# Protein changes in human BxPC-3 pancreatic cancer cells treated with the BRCA2-RAD51 inhibitor RS-35d (rows 1–220 of 441)

RS-35d is a racemic small molecule designed to block the interaction between RAD51 and BRCA2, a step needed for DNA repair by homologous recombination. It also inhibits the DNA-damage sensor kinases ATM, ATR and DNA-PK, and it reduces cancer cell viability on its own. BRCA2-wild-type BxPC-3 pancreatic ductal adenocarcinoma cells were treated with 20 µM RS-35d or with DMSO vehicle for 24 hours, and whole-cell lysates were compared.

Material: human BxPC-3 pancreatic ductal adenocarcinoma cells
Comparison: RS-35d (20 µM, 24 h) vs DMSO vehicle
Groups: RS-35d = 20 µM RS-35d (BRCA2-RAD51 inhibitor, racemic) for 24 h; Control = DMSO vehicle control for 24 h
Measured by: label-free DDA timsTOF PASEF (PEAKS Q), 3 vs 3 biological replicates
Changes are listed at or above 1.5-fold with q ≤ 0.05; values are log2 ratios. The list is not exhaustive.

Of 3067 proteins compared, 188 were higher and 253 lower in “RS-35d” than in “Control”.

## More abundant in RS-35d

| Gene | Description | Log2 ratio | Replicates agreeing |
| --- | --- | --- | --- |
| IFIT1 | Antiviral innate immune response effector IFIT1 | +5.8 | 3/3 |
| IFIT3 | Interferon-induced protein with tetratricopeptide repeats 3 | +5.2 | 3/3 |
| OASL | 2'-5'-oligoadenylate synthase-like protein | +4.8 | 3/3 |
| SH3KBP1 | SH3 domain-containing kinase-binding protein 1 | +4.6 | 3/3 |
| THBS1 | Thrombospondin-1 | +4.1 | 3/3 |
| MT2A | Metallothionein-2 | +3.9 | 3/3 |
| LSM14A | Protein LSM14 homolog A | +3.9 | 2/2 |
| ASNS | Asparagine synthetase [glutamine-hydrolyzing] | +3.8 | 3/3 |
| CPNE3 | Copine-3 | +3.7 | 3/3 |
| ZNFX1 | NFX1-type zinc finger-containing protein 1 | +3.5 | 3/3 |
| LAMC2 | Laminin subunit gamma-2 | +3.5 | 3/3 |
| OAS1 | 2'-5'-oligoadenylate synthase 1 | +3.4 | 3/3 |
| ARL8B | ADP-ribosylation factor-like protein 8B | +3.2 | 3/3 |
| SLFN5 | Schlafen family member 5 | +3.1 | 3/3 |
| ISG15 | Ubiquitin-like protein ISG15 | +3.1 | 3/3 |
| TNFAIP3 | Tumor necrosis factor alpha-induced protein 3 | +3.0 | 3/3 |
| HELZ2 | 3'-5' exoribonuclease HELZ2 | +3.0 | 3/3 |
| TUFT1 | Tuftelin | +2.9 | 3/3 |
| SAMD9 | Sterile alpha motif domain-containing protein 9 | +2.9 | 3/3 |
| FMNL2 | Formin-like protein 2 | +2.9 | 3/3 |
| ARFGAP3 | ADP-ribosylation factor GTPase-activating protein 3 | +2.7 | 3/3 |
| FOSL1 | Fos-related antigen 1 | +2.7 | 3/3 |
| TYMP | Thymidine phosphorylase | +2.5 | 3/3 |
| HMGN1 | Non-histone chromosomal protein HMG-14 | +2.5 | 3/3 |
| LAMB3 | Laminin subunit beta-3 | +2.5 | 3/3 |
| IMPA1 | Inositol monophosphatase 1 | +2.4 | 3/3 |
| HMGN2 | Non-histone chromosomal protein HMG-17 | +2.4 | 3/3 |
| PPCS | Phosphopantothenate--cysteine ligase | +2.3 | 2/2 |
| JAG1 | Protein jagged-1 | +2.3 | 3/3 |
| CNBP | CCHC-type zinc finger nucleic acid binding protein | +2.3 | 3/3 |
| CRIP1 | Cysteine-rich protein 1 | +2.3 | 3/3 |
| TMSB10 | Thymosin beta-10 | +2.3 | 3/3 |
| B2M | Beta-2-microglobulin | +2.2 | 3/3 |
| WARS1 | Tryptophan--tRNA ligase, cytoplasmic | +2.2 | 3/3 |
| OAS2 | 2'-5'-oligoadenylate synthase 2 | +2.2 | 3/3 |
| RPL22 | Large ribosomal subunit protein eL22 | +2.1 | 3/3 |
| MGAT2 | Alpha-1,6-mannosyl-glycoprotein 2-beta-N-acetylglucosaminyltransferase | +2.1 | 3/3 |
| JAK1 | Tyrosine-protein kinase JAK1 | +1.9 | 3/3 |
| UPP1 | Uridine phosphorylase 1 | +1.9 | 3/3 |
| F3 | Tissue factor | +1.9 | 3/3 |
| TPT1 | Translationally-controlled tumor protein | +1.8 | 3/3 |
| ANXA11 | Annexin A11 | +1.8 | 3/3 |
| DTX3L | E3 ubiquitin-protein ligase DTX3L | +1.8 | 3/3 |
| NIBAN1 | Protein Niban 1 | +1.8 | 3/3 |
| ANXA4 | Annexin A4 | +1.7 | 3/3 |
| JUNB | Transcription factor JunB | +1.7 | 3/3 |
| RNF149 | E3 ubiquitin-protein ligase RNF149 | +1.7 | 3/3 |
| ANXA3 | Annexin A3 | +1.7 | 3/3 |
| RPS28 | Small ribosomal subunit protein eS28 | +1.6 | 3/3 |
| PSMA4 | Proteasome subunit alpha type-4 | +1.6 | 3/3 |
| HSPA5 | Endoplasmic reticulum chaperone BiP | +1.6 | 3/3 |
| HYOU1 | Hypoxia up-regulated protein 1 | +1.6 | 3/3 |
| PDLIM7 | PDZ and LIM domain protein 7 | +1.5 | 3/3 |
| SARG | Specifically androgen-regulated gene protein | +1.5 | 3/3 |
| SQSTM1 | Sequestosome-1 | +1.5 | 3/3 |
| GOLGA3 | Golgin subfamily A member 3 | +1.5 | 3/3 |
| AGFG1 | Arf-GAP domain and FG repeat-containing protein 1 | +1.4 | 3/3 |
| FST | Follistatin | +1.4 | 3/3 |
| NPM1 | Nucleophosmin | +1.3 | 3/3 |
| AGR2 | Anterior gradient protein 2 homolog | +1.3 | 3/3 |
| CSTB | Cystatin-B | +1.3 | 3/3 |
| VPS26A | Vacuolar protein sorting-associated protein 26A | +1.3 | 3/3 |
| ARHGEF2 | Rho guanine nucleotide exchange factor 2 | +1.2 | 3/3 |
| GORASP2 | Golgi reassembly-stacking protein 2 | +1.2 | 3/3 |
| DCTN2 | Dynactin subunit 2 | +1.2 | 3/3 |
| LDLR | Low-density lipoprotein receptor | +1.2 | 3/3 |
| GFPT1 | Glutamine--fructose-6-phosphate aminotransferase [isomerizing] 1 | +1.2 | 3/3 |
| PACSIN3 | Protein kinase C and casein kinase substrate in neurons protein 3 | +1.2 | 3/3 |
| SEC24D | Protein transport protein Sec24D | +1.2 | 3/3 |
| ANXA5 | Annexin A5 | +1.2 | 3/3 |
| FERMT2 | Fermitin family homolog 2 | +1.1 | 3/3 |
| EIF2AK2 | Interferon-induced, double-stranded RNA-activated protein kinase | +1.1 | 3/3 |
| PDCD6 | Programmed cell death protein 6 | +1.1 | 3/3 |
| IRF2BP2 | Interferon regulatory factor 2-binding protein 2 | +1.1 | 3/3 |
| RAI14 | Ankycorbin | +1.1 | 3/3 |
| FNDC3B | Fibronectin type III domain-containing protein 3B | +1.1 | 3/3 |
| LASP1 | LIM and SH3 domain protein 1 | +1.1 | 3/3 |
| RETSAT | All-trans-retinol 13,14-reductase | +1.1 | 3/3 |
| EIF2B2 | Translation initiation factor eIF2B subunit beta | +1.1 | 3/3 |
| STAT1 | Signal transducer and activator of transcription 1-alpha/beta | +1.1 | 3/3 |
| DNM2 | Dynamin-2 | +1.1 | 3/3 |

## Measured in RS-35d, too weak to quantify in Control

| Gene name | Protein name | Replicates detected |
| --- | --- | --- |
| IFIT2 | Interferon-induced protein with tetratricopeptide repeats 2 | 3/3 |
| HERC5 | E3 ISG15--protein ligase HERC5 | 3/3 |
| DDX60 | Probable ATP-dependent RNA helicase DDX60 | 3/3 |
| RIGI | Antiviral innate immune response receptor RIG-I | 3/3 |
| ISG20 | Interferon-stimulated gene 20 kDa protein | 3/3 |
| ARPC5L | Actin-related protein 2/3 complex subunit 5-like protein | 3/3 |
| LCN2 | Neutrophil gelatinase-associated lipocalin | 3/3 |
| CTTN | Src substrate cortactin | 3/3 |
| OAS3 | 2'-5'-oligoadenylate synthase 3 | 3/3 |
| RND3 | Rho-related GTP-binding protein RhoE | 3/3 |
| H1-4 | Histone H1.4 | 3/3 |
| MCL1 | Induced myeloid leukemia cell differentiation protein Mcl-1 | 3/3 |
| MX1 | Interferon-induced GTP-binding protein Mx1 | 3/3 |
| JPT2 | Jupiter microtubule associated homolog 2 | 3/3 |
| RSAD2 | S-adenosylmethionine-dependent nucleotide dehydratase RSAD2 | 3/3 |
| CCPG1 | Cell cycle progression protein 1 | 3/3 |
| IFIH1 | Interferon-induced helicase C domain-containing protein 1 | 3/3 |
| IFRD1 | Interferon-related developmental regulator 1 | 3/3 |
| MX2 | Interferon-induced GTP-binding protein Mx2 | 3/3 |

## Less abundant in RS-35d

| Gene name | Description | Log2 ratio | Replicates agreeing |
| --- | --- | --- | --- |
| P4HA2 | Prolyl 4-hydroxylase subunit alpha-2 | -4.2 | 3/3 |
| NUBPL | Iron-sulfur cluster transfer protein NUBPL | -4.2 | 2/2 |
| NDUFS2 | NADH dehydrogenase [ubiquinone] iron-sulfur protein 2, mitochondrial | -3.7 | 2/2 |
| MED23 | Mediator of RNA polymerase II transcription subunit 23 | -3.4 | 2/2 |
| SLC44A2 | Choline transporter-like protein 2 | -3.4 | 3/3 |
| NUCB1 | Nucleobindin-1 | -3.2 | 3/3 |
| MRPS33 | Small ribosomal subunit protein mS33 | -3.1 | 3/3 |
| DST | Dystonin | -3.1 | 2/2 |
| MED31 | Mediator of RNA polymerase II transcription subunit 31 | -3.1 | 2/2 |
| MAU2 | MAU2 chromatid cohesion factor homolog | -3.0 | 3/3 |
| ETV6 | Transcription factor ETV6 | -3.0 | 2/2 |
| TM9SF2 | Transmembrane 9 superfamily member 2 | -2.9 | 3/3 |
| GPATCH8 | G patch domain-containing protein 8 | -2.8 | 3/3 |
| PEX19 | Peroxisomal biogenesis factor 19 | -2.7 | 2/2 |
| BAZ1A | Bromodomain adjacent to zinc finger domain protein 1A | -2.7 | 2/2 |
| GRK2 | Beta-adrenergic receptor kinase 1 | -2.7 | 2/2 |
| QSOX2 | Sulfhydryl oxidase 2 | -2.7 | 2/2 |
| BRAT1 | Integrator complex assembly factor BRAT1 | -2.6 | 2/2 |
| NES | Nestin | -2.6 | 3/3 |
| CLPTM1L | Lipid scramblase CLPTM1L | -2.5 | 2/2 |
| MRPS30 | Large ribosomal subunit protein mL65 | -2.5 | 2/2 |
| PBRM1 | Protein polybromo-1 | -2.5 | 2/2 |
| ITGAV | Integrin alpha-V | -2.4 | 2/2 |
| ATP6V1C1 | V-type proton ATPase subunit C 1 | -2.4 | 3/3 |
| DIABLO | Diablo IAP-binding mitochondrial protein | -2.4 | 3/3 |
| SCARB2 | Lysosome membrane protein 2 | -2.3 | 2/2 |
| TERF2IP | Telomeric repeat-binding factor 2-interacting protein 1 | -2.3 | 2/2 |
| KANK2 | KN motif and ankyrin repeat domain-containing protein 2 | -2.3 | 3/3 |
| HDGFL2 | Hepatoma-derived growth factor-related protein 2 | -2.3 | 2/2 |
| APOBEC3C | DNA dC->dU-editing enzyme APOBEC-3C | -2.3 | 2/2 |
| MRPS14 | Small ribosomal subunit protein uS14m | -2.2 | 2/2 |
| PEG10 | Retrotransposon-derived protein PEG10 | -2.2 | 3/3 |
| RNF20 | E3 ubiquitin-protein ligase BRE1A | -2.2 | 2/2 |
| GOLM1 | Golgi membrane protein 1 | -2.2 | 2/2 |
| VWA8 | von Willebrand factor A domain-containing protein 8 | -2.2 | 3/3 |
| MTMR1 | Phosphatidylinositol-3-phosphate phosphatase MTMR1 | -2.1 | 3/3 |
| CDK2 | Cyclin-dependent kinase 2 | -2.1 | 3/3 |
| CERS2 | Ceramide synthase 2 | -2.1 | 3/3 |
| GATD3 | Glutamine amidotransferase-like class 1 domain-containing protein 3, mitochondrial | -2.1 | 3/3 |
| PHAX | Phosphorylated adapter RNA export protein | -2.1 | 3/3 |
| PDCD4 | Programmed cell death protein 4 | -2.1 | 3/3 |
| DAAM1 | Disheveled-associated activator of morphogenesis 1 | -2.1 | 3/3 |
| PRKACA | cAMP-dependent protein kinase catalytic subunit alpha | -2.1 | 3/3 |
| COMMD9 | COMM domain-containing protein 9 | -2.0 | 2/2 |
| PARP4 | Protein mono-ADP-ribosyltransferase PARP4 | -2.0 | 2/2 |
| ANLN | Anillin | -2.0 | 3/3 |
| UBL7 | Ubiquitin-like protein 7 | -2.0 | 3/3 |
| GRSF1 | G-rich sequence factor 1 | -2.0 | 2/2 |
| PPP4R2 | Serine/threonine-protein phosphatase 4 regulatory subunit 2 | -2.0 | 2/2 |
| MRPL3 | Large ribosomal subunit protein uL3m | -2.0 | 2/2 |
| MRPS25 | Small ribosomal subunit protein mS25 | -2.0 | 2/2 |
| KIF4A | Chromosome-associated kinesin KIF4A | -2.0 | 3/3 |
| NDUFS1 | NADH-ubiquinone oxidoreductase 75 kDa subunit, mitochondrial | -2.0 | 3/3 |
| TOP2A | DNA topoisomerase 2-alpha | -2.0 | 3/3 |
| SCOC | Short coiled-coil protein | -1.9 | 2/2 |
| PIGT | GPI-anchor transamidase component PIGT | -1.9 | 3/3 |
| RIN1 | Ras and Rab interactor 1 | -1.9 | 3/3 |
| DCAF8 | DDB1- and CUL4-associated factor 8 | -1.9 | 3/3 |
| TMTC3 | Protein O-mannosyl-transferase TMTC3 | -1.9 | 3/3 |
| AKAP9 | A-kinase anchor protein 9 | -1.9 | 3/3 |
| DHX30 | ATP-dependent RNA helicase DHX30 | -1.9 | 3/3 |
| MVK | Mevalonate kinase | -1.9 | 3/3 |
| PUM1 | Pumilio homolog 1 | -1.9 | 3/3 |
| RASAL2 | Ras GTPase-activating protein nGAP | -1.9 | 3/3 |
| MRPL27 | Large ribosomal subunit protein bL27m | -1.8 | 3/3 |
| CTSA | Lysosomal protective protein | -1.8 | 3/3 |
| P4HA1 | Prolyl 4-hydroxylase subunit alpha-1 | -1.8 | 3/3 |
| KIF11 | Kinesin-like protein KIF11 | -1.8 | 2/2 |
| PTPN6 | Tyrosine-protein phosphatase non-receptor type 6 | -1.8 | 3/3 |
| NDUFV1 | NADH dehydrogenase [ubiquinone] flavoprotein 1, mitochondrial | -1.8 | 3/3 |
| DOCK9 | Dedicator of cytokinesis protein 9 | -1.8 | 2/2 |
| PTPRF | Receptor-type tyrosine-protein phosphatase F | -1.8 | 3/3 |
| LACTB | Serine beta-lactamase-like protein LACTB, mitochondrial | -1.8 | 3/3 |
| PCSK9 | Proprotein convertase subtilisin/kexin type 9 | -1.7 | 3/3 |
| HSDL1 | Inactive hydroxysteroid dehydrogenase-like protein 1 | -1.7 | 3/3 |
| PRC1 | Protein regulator of cytokinesis 1 | -1.7 | 3/3 |
| DBT | Lipoamide acyltransferase component of branched-chain alpha-keto acid dehydrogenase complex, mitochondrial | -1.6 | 3/3 |
| TST | Thiosulfate sulfurtransferase | -1.6 | 3/3 |
| IPO8 | Importin-8 | -1.6 | 3/3 |
| MED24 | Mediator of RNA polymerase II transcription subunit 24 | -1.6 | 3/3 |
| DGKA | Diacylglycerol kinase alpha | -1.6 | 3/3 |
| MRPS34 | Small ribosomal subunit protein mS34 | -1.6 | 3/3 |

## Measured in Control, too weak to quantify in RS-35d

| Gene | Description | Replicates detected |
| --- | --- | --- |
| NDUFA10 | NADH dehydrogenase [ubiquinone] 1 alpha subcomplex subunit 10, mitochondrial | 3/3 |
| PAK4 | Serine/threonine-protein kinase PAK 4 | 3/3 |
| WLS | Protein wntless homolog | 3/3 |
| PEDS1 | Plasmanylethanolamine desaturase 1 | 3/3 |
| CASTOR2 | Cytosolic arginine sensor for mTORC1 subunit 2 | 3/3 |
| CPD | Carboxypeptidase D | 3/3 |
| PBXIP1 | Pre-B-cell leukemia transcription factor-interacting protein 1 | 3/3 |
| GHITM | Growth hormone-inducible transmembrane protein | 3/3 |
| TMEM106B | Transmembrane protein 106B | 3/3 |
| NDUFA9 | NADH dehydrogenase [ubiquinone] 1 alpha subcomplex subunit 9, mitochondrial | 3/3 |
| TOR1B | Torsin-1B | 3/3 |
| POMK | Protein O-mannose kinase | 3/3 |
| RETREG3 | Reticulophagy regulator 3 | 3/3 |
| FANCD2 | Fanconi anemia group D2 protein | 3/3 |
| CDK4 | Cyclin-dependent kinase 4 | 3/3 |
| MRPS10 | Small ribosomal subunit protein uS10m | 3/3 |
| ZNF385A | Zinc finger protein 385A | 3/3 |
| RCC1L | RCC1-like G exchanging factor-like protein | 3/3 |
| SPOUT1 | 28S rRNA (uridine-N(3))-methyltransferase | 3/3 |
| PTPN9 | Tyrosine-protein phosphatase non-receptor type 9 | 3/3 |
| RACGAP1 | Rac GTPase-activating protein 1 | 3/3 |
| HSPB8 | Heat shock protein beta-8 | 3/3 |
| FANCI | Fanconi anemia group I protein | 3/3 |
| UNG | Uracil-DNA glycosylase | 3/3 |
| INTS9 | Integrator complex subunit 9 | 3/3 |
| AFF4 | AF4/FMR2 family member 4 | 3/3 |
| MTG1 | Mitochondrial ribosome-associated GTPase 1 | 3/3 |
| COQ5 | 2-methoxy-6-polyprenyl-1,4-benzoquinol methylase, mitochondrial | 3/3 |
| TGOLN2 | Trans-Golgi network integral membrane protein 2 | 3/3 |
| NUSAP1 | Nucleolar and spindle-associated protein 1 | 3/3 |
| DIS3L2 | DIS3-like exonuclease 2 | 3/3 |
| NDUFV3 | NADH dehydrogenase [ubiquinone] flavoprotein 3, mitochondrial | 3/3 |
| ITGB5 | Integrin beta-5 | 3/3 |
| VPS18 | Vacuolar protein sorting-associated protein 18 homolog | 3/3 |
| NDUFA12 | NADH dehydrogenase [ubiquinone] 1 alpha subcomplex subunit 12 | 3/3 |
| DHTKD1 | 2-oxoadipate dehydrogenase complex component E1 | 3/3 |
| CRTAP | Cartilage-associated protein | 3/3 |
| SRGAP2 | SLIT-ROBO Rho GTPase-activating protein 2 | 3/3 |

Interferon-stimulated and antiviral proteins are among the strongest risers, including IFIT1, IFIT3, OASL, OAS1, ISG15 and SAMD9, while IFIT2, MX1, OAS3, HERC5, DDX60 and the cytosolic RNA sensor RIG-I were detected only after treatment. This may reflect a response to cytoplasmic nucleic acids after DNA-repair failure. On the other side, several subunits of mitochondrial complex I and its assembly factor NUBPL fall or were not detected, and the Fanconi anaemia protein FANCI was detected only in vehicle-treated cells. Because the compound hits several targets and is cytotoxic, not every change can be pinned to RAD51-BRCA2 inhibition.